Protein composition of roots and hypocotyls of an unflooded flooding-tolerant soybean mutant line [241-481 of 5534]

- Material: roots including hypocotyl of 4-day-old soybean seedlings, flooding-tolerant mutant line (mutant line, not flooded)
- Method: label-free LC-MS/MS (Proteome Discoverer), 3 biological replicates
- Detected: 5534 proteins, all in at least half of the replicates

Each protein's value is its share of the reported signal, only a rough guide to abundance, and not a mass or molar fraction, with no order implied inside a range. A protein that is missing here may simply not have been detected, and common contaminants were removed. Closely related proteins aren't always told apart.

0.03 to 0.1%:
Gene name,Accession,Protein
accC-2,O23960,Biotin carboxylase
ACX1,Q945U3,Acyl-coenzyme A oxidase
ADF1,C6SVF1,Actin depolymerizing factor 1
ALDH2C6,I1KQ30,Aldedh domain-containing protein
AOC3,F6KBT3,Allene-oxide cyclase
C6SW17,C6SW17,40S ribosomal protein S25
C6SW63,C6SW63,60S acidic ribosomal protein P1
C6SWV6,C6SWV6,40S ribosomal protein S27
C6SXV7,C6SXV7,ACB domain-containing protein
C6SY64,C6SY64,Proteasome subunit beta
C6SYZ4,C6SYZ4,60S ribosomal protein L13
C6SZK3,C6SZK3,Glutathione peroxidase
C6T028,C6T028,EF-hand domain-containing protein
C6T3Y4,C6T3Y4,TPR_REGION domain-containing protein
C6T4Z2,C6T4Z2,40S ribosomal protein S7
C6T514,C6T514,40S ribosomal protein S8
C6T8K3,C6T8K3,Isopentenyl-diphosphate Delta-isomerase
C6T8W5,C6T8W5,Elongation factor Tu
C6TB98,C6TB98,NmrA domain-containing protein
C6TBI1,C6TBI1,Glyoxalase I
C6TGV7,C6TGV7,ATP citrate synthase
C6TL04,C6TL04,Ribosomal_L18_c domain-containing protein
C6TLM5,C6TLM5,Uncharacterized protein
DHAR1,I1LFD6,DHAR class glutathione S-transferase
DRR1,E0YNQ4,Dirigent protein
E9KNA4,E9KNA4,SGF14h
G0T440,G0T440,Purple acid phosphatase
G6PDH2,F8SMC3,Glucose-6-phosphate 1-dehydrogenase
GF14D,I1M3M0,14_3_3 domain-containing protein
GLYMA_01G057100,I1J5Y9,UDP-glucose 6-dehydrogenase
GLYMA_01G177700,I1J8Y0,Xaa-Pro aminopeptidase
GLYMA_02G004100,K7K5S3,Ribosomal_L14e domain-containing protein
GLYMA_02G005500,A0A0R4J2L9,Malate dehydrogenase
GLYMA_02G228100,I1JHE4,Asparagine synthetase [glutamine-hydrolyzing]
GLYMA_02G255500,A0A0R0L140,60S acidic ribosomal protein P0
GLYMA_02G294500,I1JJD2,Pyruvate dehydrogenase E1 component subunit beta
GLYMA_03G055500,I1JLC4,Peptidase_M24 domain-containing protein
GLYMA_03G168700,I1JP95,S-(hydroxymethyl)glutathione dehydrogenase
GLYMA_03G185900,A0A0R4J307,Tonoplast intrinsic protein
GLYMA_03G205800,I1JQD4,40S ribosomal protein S28
GLYMA_04G078200,I1JUQ0,PCI domain-containing protein
GLYMA_04G092600,A0A0R0K6A7,14_3_3 domain-containing protein
GLYMA_06G137100,A0A0R4J3I5,caffeate O-methyltransferase
GLYMA_07G115900,I1KJI7,Nucleoside diphosphate kinase
GLYMA_08G022500,I1KPJ5,Nucleoside diphosphate kinase
GLYMA_08G031800,A0A0R0ILS3,Alpha-MPP
GLYMA_08G042300,I1KQ69,40S ribosomal protein S15
GLYMA_08G224500,A0A0R4J3Y6,AAA domain-containing protein
GLYMA_08G230100,I1KVZ9,Bet_v_1 domain-containing protein
GLYMA_08G363800,A0A0R0J4X0,14_3_3 domain-containing protein
GLYMA_09G010000,I1KZY9,Fumarylacetoacetase
GLYMA_09G070300,I1L1Q8,Aldedh domain-containing protein
GLYMA_09G244900,I1L645,3-deoxy-8-phosphooctulonate synthase
GLYMA_10G039000,I1L8G3,Succinate--CoA ligase
GLYMA_11G102100,A0A368UK73,Alanine--tRNA ligase
GLYMA_11G237800,A0A0R0HL99,C2 domain-containing protein
GLYMA_12G232000,K7LWI4,ATP synthase subunit alpha
GLYMA_13G130900,K7LZH1,Uncharacterized protein
GLYMA_13G189500,I1M0K3,Cysteine proteinase inhibitor
GLYMA_13G318200,K7M324,Uncharacterized protein
GLYMA_14G044100,I1M7C7,Ribosomal_S10 domain-containing protein
GLYMA_15G262100,A0A368UH36,Phosphoglycerate kinase
GLYMA_16G008900,A0A0R0FJI5,Uncharacterized protein
GLYMA_16G044900,I1ML66,Glyceraldehyde-3-phosphate dehydrogenase
GLYMA_16G045000,A0A0R0FLF0,Xyloglucan endotransglucosylase/hydrolase
GLYMA_16G165500,A0A0R0FRF8,"Chlorophyll a-b binding protein, chloroplastic"
GLYMA_17G053800,A0A0R0FHA5,Nucleosome assembly protein
GLYMA_17G208200,I1MWQ0,DUF642 domain-containing protein
GLYMA_17G254200,I1MXZ6,Thioredoxin domain-containing protein
GLYMA_17G261700,A0A0R0FSY1,Catalase
GLYMA_18G029800,I1MZ47,MPN domain-containing protein
GLYMA_18G091500,A0A0R0EY92,Epimerase domain-containing protein
GLYMA_19G242200,I1NC65,Proteasome subunit beta
GmPDIM,A9CPA7,Protein disulfide-isomerase
GRP,Q9SWA8,Glycine-rich RNA-binding protein
GSTF10,Q9FQD4,Glutathione transferase
GSTF5,C6SVD7,Glutathione transferase
GSTL7,I1NA39,Lambda class glutathione S-transferase
HSP90-2,D6C500,HSP90-2
LOC100170734,B0M1A9,Peroxisomal 3-ketoacyl-CoA thiolase
LOC100170738,I1JL13,alanine--glyoxylate transaminase
LOC100305544,C6SVK2,60S ribosomal protein L22-2
LOC100305556,C6SVM3,60S ribosomal protein L22-2
LOC100305587,C6SVR8,40S ribosomal protein S19
LOC100305601,A0A0R4J532,NAD(P)H dehydrogenase (quinone)
LOC100305936,C6SX86,Ribosomal_L18e/L15P domain-containing protein
LOC100306699,C6T0H9,60S ribosomal protein L23
LOC100499720,C6SVV1,TRASH domain-containing protein
LOC100499738,C6SW24,Proteasome subunit beta
LOC100499796,C6SWQ6,"ATP synthase subunit O, mitochondrial"
LOC100499803,C6SWV2,V-type proton ATPase subunit G
LOC100499852,C6SXD3,40S ribosomal protein S24
LOC100499867,C6SXJ9,Cytochrome b-c1 complex subunit 7
LOC100499921,C6SY73,Ribosomal_L28e domain-containing protein
LOC100500031,C6SZI8,small monomeric GTPase
LOC100500685,C6T2H1,NAD(P)H dehydrogenase (quinone)
LOC100527505,C6T4J1,Protein groES
LOC100527680,C6T530,40S ribosomal protein S7
LOC100527754,C6T5B2,"50S ribosomal protein L23, chloroplastic"
LOC100775641,I1LVA7,"UDP-glucose 4,6-dehydratase"
LOC100776102,I1J9Y0,STI1 domain-containing protein
LOC100776168,A0A0R0EXW6,AAA domain-containing protein
LOC100776446,I1KT56,Aminotran_1_2 domain-containing protein
LOC100776647,A0A0R4J5Q8,Subtilisin-like protease
LOC100776777,A0A0R0GDY6,Acetyl-CoA C-acetyltransferase
LOC100777060,I1LGR6,Leucyl-tRNA synthetase
LOC100777389,I1JB64,"NADH dehydrogenase [ubiquinone] flavoprotein 1, mitochondrial"
LOC100777528,I1MXB1,Glycine cleavage system P protein
LOC100777770,I1NBG9,S-adenosylmethionine synthase
LOC100778498,I1JXI9,Proteasome subunit beta
LOC100778773,A0A0R4J2L6,M16C_associated domain-containing protein
LOC100779203,C6TGI0,Uncharacterized protein
LOC100779711,I1JK05,Eukaryotic translation initiation factor 3 subunit B
LOC100779787,A0A0R4J3N1,AAA domain-containing protein
LOC100779791,I1M7B9,T-complex protein 1 subunit eta
LOC100780392,I1MZW3,E1 ubiquitin-activating enzyme
LOC100780415,I1JP48,Dolichyl-diphosphooligosaccharide--protein glycosyltransferase subunit 2
LOC100781098,I1L4D3,Phosphatase PP2A regulatory subunit A/Splicing factor 3B subunit 1-like HEAT repeat domain-containing protein
LOC100781250,I1KXM1,Pyruvate dehydrogenase E1 component subunit alpha
LOC100781297,I1LAJ3,Aldo_ket_red domain-containing protein
LOC100781379,I1KC56,Aspartyl aminopeptidase
LOC100781418,I1KTQ4,Citrate synthase
LOC100781537,I1NH59,RanBD1 domain-containing protein
LOC100781643,I1MUS3,RmlD_sub_bind domain-containing protein
LOC100781659,I1JIN7,indole-3-acetaldehyde oxidase
LOC100781948,I1KM30,LRRNT_2 domain-containing protein
LOC100782924,C6TN36,Glyceraldehyde-3-phosphate dehydrogenase
LOC100783173,I1JZP0,Malate dehydrogenase
LOC100783766,I1MNX4,Glutathione reductase
LOC100783793,C6TAU4,Uncharacterized protein
LOC100783948,I1KWI0,UDP-arabinopyranose mutase
LOC100784561,I1JW44,Peptidase A1 domain-containing protein
LOC100784701,I1LCN7,Coatomer subunit alpha
LOC100785490,A5JVZ7,Superoxide dismutase
LOC100785863,A0A0R0GHN2,AAA domain-containing protein
LOC100785914,I1MUT2,TPR_REGION domain-containing protein
LOC100786103,C6T857,Isocitrate dehydrogenase
LOC100786828,I1L8R1,Ribos_L4_asso_C domain-containing protein
LOC100786888,I1K5G1,T-complex protein 1 subunit delta
LOC100787034,I1JT00,PCI domain-containing protein
LOC100787600,I1KSC8,TOG domain-containing protein
LOC100788418,I1LA47,Eukaryotic translation initiation factor 3 subunit E
LOC100788486,A0A0R0ERR0,AAA domain-containing protein
LOC100788642,I1L5K0,WD_REPEATS_REGION domain-containing protein
LOC100789296,I1JGR4,MI domain-containing protein
LOC100789509,C6TDZ0,Glutamate dehydrogenase
LOC100789844,A0A0R0KHF0,Phytocyanin domain-containing protein
LOC100790223,I1LL59,Protein disulfide-isomerase
LOC100790249,I1LU38,DLH domain-containing protein
LOC100790268,C6TBP8,ATP:AMP phosphotransferase
LOC100791799,I1LIV5,Delta(24)-sterol reductase
LOC100793551,A0A0R4J321,Proteasome subunit beta
LOC100793808,I1M8S3,Subtilisin-like protease
LOC100793819,I1KG47,D-3-phosphoglycerate dehydrogenase
LOC100794040,K7MQY6,Peptidase_S9 domain-containing protein
LOC100794235,I1MYB0,Methanethiol oxidase
LOC100794691,I1KV08,Alpha-MPP
LOC100796009,I1N5R9,"Formate dehydrogenase, mitochondrial"
LOC100796195,I1JXP9,UVR domain-containing protein
LOC100796585,I1LYP8,NmrA domain-containing protein
LOC100796742,I1K146,Cytochrome c domain-containing protein
LOC100797017,A0A0R0KQE9,Benzyl alcohol O-benzoyltransferase
LOC100797670,I1KFE9,Uncharacterized protein
LOC100797948,A0A0R4J4C8,ATP synthase subunit beta
LOC100798600,I1J8D7,Phosphoserine aminotransferase
LOC100799113,A0A0R0FMH4,Uncharacterized protein
LOC100801405,I1KL89,Aminotran_1_2 domain-containing protein
LOC100801514,I1LIN2,WIT1/2 N-terminal helical bundle domain-containing protein
LOC100801791,I1J6Z7,Aldo_ket_red domain-containing protein
LOC100801797,C6SVU3,Uncharacterized protein
LOC100802040,I1LMA5,Uncharacterized protein
LOC100802224,I1LMS9,Clathrin heavy chain
LOC100802658,I1MIC1,Peptidase C14 caspase domain-containing protein
LOC100803033,C6TJG0,"20 kDa chaperonin, chloroplastic"
LOC100803381,I1JAQ7,Oxidored_FMN domain-containing protein
LOC100803796,I1JPD4,Eukaryotic translation initiation factor 3 subunit A
LOC100804624,I1MSU1,Xylose isomerase
LOC100805754,I1LLR5,Gamma-interferon-inducible lysosomal thiol reductase
LOC100805786,A0A0R4J653,Transketolase
LOC100806082,I1LBD0,Seryl-tRNA synthetase
LOC100806288,I1NBT0,Importin subunit alpha
LOC100806500,C6TKQ3,Aldo_ket_red domain-containing protein
LOC100806530,I1KFJ1,Abhydrolase_3 domain-containing protein
LOC100806580,A0A0R0IAH0,Plasma membrane ATPase
LOC100806646,I1N6A5,"Alpha-1,4 glucan phosphorylase"
LOC100806844,I1NJ85,Formyltetrahydrofolate synthetase
LOC100807401,I1K9J7,Tubulin alpha chain
LOC100808230,I1N7G4,CYTOSOL_AP domain-containing protein
LOC100808731,A0A0R4J2M8,Proteasome subunit alpha type
LOC100808736,A0A0R0I5R9,Methionine gamma lyase 1
LOC100809224,I1KXE7,protein-disulfide reductase
LOC100809553,I1M1V8,Pyruvate decarboxylase
LOC100809861,K7LSH9,Methionyl-tRNA synthetase
LOC100810258,I1M261,Allantoinase
LOC100810476,I1KZJ9,Diadenosine tetraphosphate synthetase
LOC100810595,A0A0R0K6C1,Calnexin homolog
LOC100810611,C6TJH2,Large ribosomal subunit protein uL6 alpha-beta domain-containing protein
LOC100810850,A0A0R4J2N2,Fumarate hydratase
LOC100811095,I1LKW7,Epimerase domain-containing protein
LOC100811385,I1MXM6,Polyadenylate-binding protein
LOC100811437,I1JTZ0,Aminopeptidase
LOC100811577,I1MX58,Aspartyl-tRNA synthetase
LOC100811720,I1KTK0,Ribosomal_L6e_N domain-containing protein
LOC100811840,I1K4S0,"ATP synthase 24 kDa subunit, mitochondrial"
LOC100812117,I1JE09,40S ribosomal protein S16
LOC100812757,I1LVZ8,Fn3_like domain-containing protein
LOC100813308,I1K7Q8,NmrA domain-containing protein
LOC100813370,I1L3P6,T-complex protein 1 subunit gamma
LOC100813501,A0A0R4J410,Obg-like ATPase 1
LOC100813657,I1KD09,ATP synthase subunit gamma
LOC100813735,I1JE12,Polyadenylate-binding protein
LOC100813940,I1MYB9,Protein transport protein SEC23
LOC100814402,I1MFN6,Uncharacterized protein
LOC100814766,I1KYK0,FAS1 domain-containing protein
LOC100815181,A0A0R0HEI5,Uncharacterized protein
LOC100815780,K7M3V5,Coatomer subunit beta'
LOC100816536,I1KS12,Uncharacterized protein
LOC100816763,I1JQX3,Prolyl-tRNA synthetase
LOC100816809,A0A0R0EIR6,Glycosyltransferase
LOC100817318,C6TFC1,Non-specific lipid-transfer protein
LOC100817323,I1LNE6,T-complex protein 1 subunit epsilon
LOC100817682,I1LKM5,Pyr_redox_2 domain-containing protein
LOC100817941,I1KQE8,26S proteasome non-ATPase regulatory subunit 1 homolog
LOC100818130,I1KSL6,CCT-alpha
LOC100818379,I1LHR7,"Succinate dehydrogenase [ubiquinone] flavoprotein subunit, mitochondrial"
LOC100818831,I1KPN2,Importin N-terminal domain-containing protein
LOC100820387,C6TG97,Proteasome subunit alpha type
LOC100820540,I1NF29,Prolyl endopeptidase
LOC102667572,K7L2A0,Uncharacterized protein
LOC547792,A0A0R0FQN0,Aspartate aminotransferase
LOC547851,A0A0R0JHW1,Calnexin homolog
LOC548006,O80412,Mitochondrial phosphate transporter
PAA1,A0A0R4J3L5,Proteasome subunit alpha type
Pap3,Q6YGT9,Purple acid phosphatase
Q948P5,Q948P5,"Ferritin-4, chloroplastic"
SEOa,E2FKH2,Sieve element occlusion a
SHMT,K4FZF8,Serine hydroxymethyltransferase
SOMT-9,C6SVC4,O-methyltransferase SOMT-9
Soy117,Q96446,Actin
SS,P13708,Sucrose synthase
UGT91H4,A0A2Z6BYW7,Glycosyltransferase